## psaA (Photosystem I P700 chlorophyll a apoprotein A1), Arabidopsis thaliana [P56766]

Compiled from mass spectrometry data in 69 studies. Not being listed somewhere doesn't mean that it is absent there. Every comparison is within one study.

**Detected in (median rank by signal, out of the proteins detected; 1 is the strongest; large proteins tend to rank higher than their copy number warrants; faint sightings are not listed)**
shoot [rank 13 of 4400 (5 studies, 9 to 38)]
rosette [rank 30 of 2700 (4 studies, 27 to 120)]
leaf [rank 59 of 2300 (14 studies, middle half 33 to 88)]
seedling [rank 93 of 3800 (15 studies, middle half 30 to 300)]
whole plant [rank 120 of 4600 (5 studies, 13 to 1500)]
leaf epidermis (Arabidopsis thaliana with Fusarium graminearum) [rank 150 of 3600 (1 study)]
leaf epidermis [rank 190 of 3700 (1 study)]
seedling (Arabidopsis thaliana with Actinacidiphila bryophytorum) [rank 360 of 2400 (1 study)]
seedling (Arabidopsis thaliana with Actinacidiphila cocklensis) [rank 390 of 2400 (1 study)]
leaf trichomes [rank 250 of 940 (1 study)]
dry seed [rank 560 of 2800 (1 study)]
root [rank 1200 of 5700 (4 studies, 340 to 1800)]
mature pollen [rank 1100 of 3700 (1 study)]
seed [rank 2100 of 7800 (1 study)]

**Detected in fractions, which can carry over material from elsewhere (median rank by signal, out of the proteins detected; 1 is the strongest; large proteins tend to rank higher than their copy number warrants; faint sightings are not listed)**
chloroplasts [rank 4 of 2000 (2 studies, 4 to 5)]
shoot, thylakoids [rank 14 of 2600 (1 study)]
leaf, thylakoid BN-PAGE band 3 [rank 8 of 380 (1 study)]
thylakoid, stroma lamellae [rank 9 of 410 (1 study)]
leaf, endogenous peptides [rank 9 of 210 (1 study)]
leaf, chloroplasts [rank 34 of 1400 (1 study)]
leaf, thylakoid membranes [rank 31 of 1100 (3 studies, 23 to 34)]
thylakoid, grana [rank 17 of 240 (1 study)]
leaf, thylakoid BN-PAGE band 1 [rank 27 of 460 (1 study)]
leaf, thylakoid BN-PAGE band 2 [rank 27 of 440 (1 study)]
inflorescence, nuclei-enriched extract [rank 190 of 3200 (1 study)]
leaf, membranes [rank 170 of 2000 (2 studies, 11 to 340)]
leaf, cell wall [rank 290 of 2300 (1 study)]
leaf, Golgi apparatus [rank 170 of 730 (1 study)]
leaf nuclei, nuclear extract [rank 310 of 1600 (1 study)]
root, plasma membrane [rank 1000 of 4800 (1 study)]

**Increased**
YFP-AFP2 overexpression vs Col-0 wild type — dry seeds of Arabidopsis thaliana — 3.1-fold (n=3)
YFP-AFP2 overexpression vs dwa1 dwa2 double mutant, both in dwa1 dwa2 background — dry seeds of Arabidopsis thaliana — 9.5-fold (n=3)
cold (5 °C, 7 days) at low light vs 20 °C at standard light, both with dexamethasone — leaves of hydroponically grown Arabidopsis thaliana plants carrying dexamethasone-inducible HvCKX2 (DEX:CKX) — 3.2-fold
8 h white light vs 0 h (etiolated) — whole seedlings of Arabidopsis thaliana Col-0 grown 3 days in the dark — 4.7-fold (n=3)
12 h white light vs 0 h (etiolated) — whole seedlings of Arabidopsis thaliana Col-0 grown 3 days in the dark — 6.2-fold (n=3)
24 h white light vs 0 h (etiolated) — whole seedlings of Arabidopsis thaliana Col-0 grown 3 days in the dark — 18-fold (n=3)
48 h white light vs 0 h (etiolated) — whole seedlings of Arabidopsis thaliana Col-0 grown 3 days in the dark — 22-fold (n=3); this study has 2 more such comparisons
light-grown vs dark-grown — Arabidopsis thaliana cell suspension cultures — quantified only in light (n=4)

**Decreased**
iron deficiency vs control — rosette leaves of hydroponically grown Arabidopsis thaliana Col-0 plants — 1.6-fold (n=4)
simultaneous copper and iron deficiency vs control — rosette leaves of hydroponically grown Arabidopsis thaliana Col-0 plants — 2.5-fold (n=4)
top1top2 double knockout vs wild type Col-0 — endogenous peptides extracted from leaves of 6-week-old Arabidopsis thaliana plants — 3.5-fold (n=3)
amiNAA10 knockdown vs wild type — leaves of Arabidopsis thaliana — 1.6-fold (n=3)
gun1-101 clpc1 double mutant (20 days) vs wild type (11 days) — seedlings of Arabidopsis thaliana Col-0 — 5.7-fold (n=3)
bpg2-2 mutant vs wild type — 3-day-old Arabidopsis thaliana seedlings — 7.8-fold (n=3)
heterozygous uS10c deletion vs wild type — 3-day-old Arabidopsis thaliana seedlings — 1.9-fold (n=3)
bpg2 mutant with heterozygous uS10c deletion vs wild type — 3-day-old Arabidopsis thaliana seedlings — 32-fold (n=3)
150 mM NaCl for 2 days vs untreated, in Col-0 — seedlings of Arabidopsis thaliana Col-0 — 2.4-fold (n=3)
lincomycin vs untreated, in Col-0 — 6-day-old Arabidopsis thaliana Col-0 seedlings — 4400-fold (n=3)
lincomycin vs untreated, in gun1-102 mutant — 6-day-old Arabidopsis thaliana gun1-102 mutant seedlings — 6600-fold (n=3)
var1-1 mutant vs wild type, under cold stress at 12 °C — whole Arabidopsis thaliana plants — 250-fold (n=3)
48 h phosphate resupply vs continued phosphate starvation — shoots of Arabidopsis thaliana seedlings — 1.5-fold (n=4)
proUBQ10::sfGFP-MfnG (OMY-producing) vs wild type — shoots of 14-day-old Arabidopsis thaliana seedlings grown on MS Gelzan plates — 2.3-fold (n=3)
carbon starvation vs control with carbon — Arabidopsis thaliana Col-0 plants — 2-fold (n=4)
nitrogen starvation vs control with nitrogen — Arabidopsis thaliana Col-0 plants — 2-fold (n=4)
carbon starvation vs control with carbon, in atg5 knockout — Arabidopsis thaliana plants — 2.2-fold (n=4)
nitrogen starvation vs control with nitrogen, in atg5 knockout — Arabidopsis thaliana plants — 1.7-fold (n=4); this study has 3 more such comparisons

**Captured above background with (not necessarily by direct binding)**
GBPL3-TurboID-3HA pull-down vs wild-type control pull-down — streptavidin pull-downs from biotin-treated 7-day-old Arabidopsis thaliana seedlings — quantified only in GBPL3 bait (n=2)
AtMC3-GFP pull-down vs wild-type (no GFP) pull-down, both well-watered — anti-GFP pull-downs from 3-week-old Arabidopsis thaliana plants — 6.5-fold (n=4)
AtMC3-GFP pull-down vs wild-type (no GFP) pull-down, both after water withdrawal for 5 days — anti-GFP pull-downs from 3-week-old Arabidopsis thaliana plants — 6-fold (n=4)

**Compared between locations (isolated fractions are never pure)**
purified trichomes vs trichome-depleted leaf — Arabidopsis thaliana — 34-fold lower (n=4)